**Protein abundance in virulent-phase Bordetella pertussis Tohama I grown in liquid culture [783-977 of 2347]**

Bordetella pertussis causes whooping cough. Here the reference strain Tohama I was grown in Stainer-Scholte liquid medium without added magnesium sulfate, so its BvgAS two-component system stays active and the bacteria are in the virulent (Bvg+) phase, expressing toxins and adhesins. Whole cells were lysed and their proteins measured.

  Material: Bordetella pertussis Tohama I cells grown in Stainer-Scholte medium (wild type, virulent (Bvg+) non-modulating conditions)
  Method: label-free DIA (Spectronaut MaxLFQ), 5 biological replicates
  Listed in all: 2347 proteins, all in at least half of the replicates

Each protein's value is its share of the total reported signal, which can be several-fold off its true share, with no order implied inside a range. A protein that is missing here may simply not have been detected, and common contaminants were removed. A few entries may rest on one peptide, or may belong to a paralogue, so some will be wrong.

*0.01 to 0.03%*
  acnB Aconitate hydratase B
  amn AMP nucleosidase
  argD1 Acetylornithine aminotransferase 1
  argH Argininosuccinate lyase
  aroE Shikimate dehydrogenase (NADP(+))
  atpB ATP synthase subunit a
  betT High-affinity choline transport protein
  bhuS Hemin transport protein
  bioB Biotin synthase
  bopD Outer protein D
  BP0043 Exported protein
  BP0117 Uncharacterized protein
  BP0122 Sugar ABC transporter, ATP-binding protein
  BP0386 Thioredoxin
  BP0399 Glycosyl transferase
  BP0441 MerR-family transcriptional regulator
  BP0478 Probable hydrolase
  BP0570 Exported protein
  BP0571 histidine kinase
  BP0608 Peptidase
  BP0628 Pyruvate dehydrogenase E1 beta subunit
  BP0641 Exported protein
  BP0663 Uncharacterized protein
  BP0721 Probable aminotransferase
  BP0876 Lipoprotein
  BP0888 GntR-family transcriptional regulator
  BP0900 Probable oxidoreductase
  BP0960 Histone deacetylase family protein
  BP0964 3-methylmercaptopropionyl-CoA dehydrogenase
  BP0977 Protein tas
  BP1091 Probable two-component response regulator
  BP1220 Phytoene synthase
  BP1238 Glutathione-S-transferase
  BP1243 SMC-Scp complex subunit ScpB
  BP1244 Pseudouridine synthase
  BP1297 Lipoate-protein ligase A
  BP1305 Formyl-CoA transferase
  BP1359 Mandelate racemase
  BP1445 Probable acyl-CoA dehydrogenase
  BP1480 Exported protein
  BP1500 IIa component of sugar transport PTS system
  BP1531 Arginase
  BP1590 Probable transcriptional regulator
  BP1593 dITP/XTP pyrophosphatase
  BP1699 Haloacid dehalogenase-like hydrolase
  BP1702 Probable enoyl-CoA hydratase/isomerase
  BP1746 Peptidoglycan-binding protein
  BP1773 UPF0114 protein BP1773
  BP1837 UPF0033 domain-containing protein
  BP1903 Membrane protein
  BP1939 ArsR-family transcriptional regulator
  BP1946 MarR-family transcriptional regulator
  BP1984 Oligopeptide transport system permease protein
  BP2012 DUF2863 family protein
  BP2037 N-acetyltransferase domain-containing protein
  BP2055 Periplasmic substrate-binding protein
  BP2058 Tautomerase
  BP2067 Superoxide dismutase [Cu-Zn]
  BP2073 PNPLA domain-containing protein
  BP2144 Activator of Hsp90 ATPase homologue 1/2-like C-terminal domain-containing protein
  BP2219 Cell surface protein
  BP2233 Uncharacterized protein
  BP2291 D-malate dehydrogenase (decarboxylating)
  BP2326 Polysaccharide deacetylase
  BP2348 Putrescine-binding periplasmic protein
  BP2377 AMP-binding protein
  BP2384 Transcriptional regulator
  BP2393 Probable D-aminopeptidase
  BP2397 Glutathione import ATP-binding protein GsiA
  BP2420 Lipopolysaccharide export system permease protein LptF
  BP2436 Membrane protein
  BP2452 UPF0246 protein BP2452
  BP2471 Replication-associated recombination protein A
  BP2490 Cytochrome
  BP2493 ATP-binding protein
  BP2506 DNA repair protein RecN
  BP2600 Membrane protein
  BP2616 ABC transport protein, periplasmic component
  BP2651 NRDE family protein
  BP2693 Glutathione hydrolase proenzyme
  BP2743 ABC transport protein, ATP-binding component
  BP2751 Membrane protein
  BP2790 Exported protein
  BP2813 Inositol-1-monophosphatase
  BP2862 (S)-ureidoglycine aminohydrolase cupin domain-containing protein
  BP2927 Integral membrane protein
  BP2929 Regulatory protein
  BP2948 Riboflavin biosynthesis protein RibD
  BP3037 DM2 domain-containing protein
  BP3048 Uncharacterized protein
  BP3092 Phospholipase D protein
  BP3131 Oxygenase
  BP3235 Uncharacterized protein
  BP3238 Glycosyl transferase
  BP3253 Conserved exported protein
  BP3276 PDZ domain-containing protein
  BP3306 Uncharacterized protein
  BP3328 Aminoglycoside phosphotransferase domain-containing protein
  BP3334 Nucleoside transporter/FeoB GTPase Gate domain-containing protein
  BP3344 Proline-rich inner membrane protein
  BP3395 DEAD-box ATP-dependent RNA helicase RhpA
  BP3409 Uncharacterized protein
  BP3419 NAD-dependent epimerase/dehydratase domain-containing protein
  BP3438 IclR family transcriptional regulator
  BP3468 Molybdenum cofactor sulfurase middle domain-containing protein
  BP3540 DUF3579 domain-containing protein
  BP3572 Solute-binding periplasmic protein
  BP3604 Membrane protein
  BP3650 Cytochrome C
  BP3685 Aminotransferase
  BP3727 Glycosyl transferases
  BP3801 G domain-containing protein
  BP3809 8-oxo-dGTP diphosphatase
  BP3829 Amino acid ABC transporter permease protein
  BP3837 HTH cro/C1-type domain-containing protein
  BP3865 Response regulator protein
  bplC Lipopolysaccharide biosynthesis protein
  bplD UDP-N-acetylglucosamine 2-epimerase
  brkB Serum resistance protein
  bscE Uncharacterized protein
  bscW Type III secretion system chaperone
  clpA ATP-dependent clp protease ATP-binding
  coaX Type III pantothenate kinase
  cyoB Ubiquinol oxidase polypeptide I
  dadX Alanine racemase
  der GTPase Der
  dxr 1-deoxy-D-xylulose 5-phosphate reductoisomerase
  dxs 1-deoxy-D-xylulose-5-phosphate synthase
  fahA fumarylacetoacetase
  flgM Negative regulator of flagellin synthesis
  folP Dihydropteroate synthase
  ftsH ATP-dependent zinc metalloprotease FtsH
  ftsQ Cell division protein FtsQ
  fumC Fumarate hydratase class II
  gatB Aspartyl/glutamyl-tRNA(Asn/Gln) amidotransferase subunit B
  ggt Glutathione hydrolase proenzyme
  glnB Nitrogen regulatory protein
  gltB Glutamate synthase [NADPH] large chain
  gpmB Probable phosphoglycerate mutase 2
  hisG ATP phosphoribosyltransferase
  hisH Imidazole glycerol phosphate synthase subunit HisH
  hslU ATP-dependent protease ATPase subunit HslU
  hslV ATP-dependent protease subunit HslV
  ilvI Acetolactate synthase
  ispD 2-C-methyl-D-erythritol 4-phosphate cytidylyltransferase
  ispG 4-hydroxy-3-methylbut-2-en-1-yl diphosphate synthase (flavodoxin)
  kdkA 3-deoxy-D-manno-octulosonic acid kinase
  kdsB 3-deoxy-manno-octulosonate cytidylyltransferase
  kynB Kynurenine formamidase
  ldcA Muramoyltetrapeptide carboxypeptidase
  ligA DNA ligase
  lnt Putative apolipoprotein N-acyltransferase
  lolC Lipoprotein releasing system transmembrane protein
  lpxB Lipid-A-disaccharide synthase
  lrp Leucine-responsive regulatory protein
  metC Cystathionine beta-lyase
  mnmA tRNA-specific 2-thiouridylase MnmA
  moaB Molybdenum cofactor biosynthesis protein B
  moaC Cyclic pyranopterin monophosphate synthase
  moaE Molybdopterin synthase catalytic subunit
  msbA ATP-dependent lipid A-core flippase
  msrB Peptide methionine sulfoxide reductase MsrB
  murC UDP-N-acetylmuramate--L-alanine ligase
  nuoA NADH-quinone oxidoreductase subunit A
  orn Oligoribonuclease
  parA ParA family protein
  pcnB Poly(A) polymerase I
  pncB Nicotinate phosphoribosyltransferase
  pntaA NAD(P) transhydrogenase subunit alpha part 1
  ppx Exopolyphosphatase
  ptlA Type IV secretion system protein PtlA
  ptpA Low molecular weight protein-tyrosine-phosphatase
  queC 7-cyano-7-deazaguanine synthase
  rfaC Lipopolysaccharide heptosyltransferase 1
  rfbC dTDP-4-dehydrorhamnose 3,5-epimerase
  rnc Ribonuclease 3
  rnr Ribonuclease R
  rpiA Ribose-5-phosphate isomerase A
  rplC Large ribosomal subunit protein uL3
  rplV Large ribosomal subunit protein uL22
  rpsL Small ribosomal subunit protein uS12
  ruvB Holliday junction branch migration complex subunit RuvB
  secF Protein-export membrane protein SecF
  secY Protein translocase subunit SecY
  sigE RNA polymerase sigma factor
  smpB SsrA-binding protein
  ssb Single-stranded DNA-binding protein
  tex Protein tex
  thrS Threonine--tRNA ligase
  tktA Transketolase
  trpB Tryptophan synthase beta chain
  truA tRNA pseudouridine synthase A
  ugpC sn-glycerol-3-phosphate import ATP-binding protein UgpC
  uup ATP-binding protein Uup
  valS Valine--tRNA ligase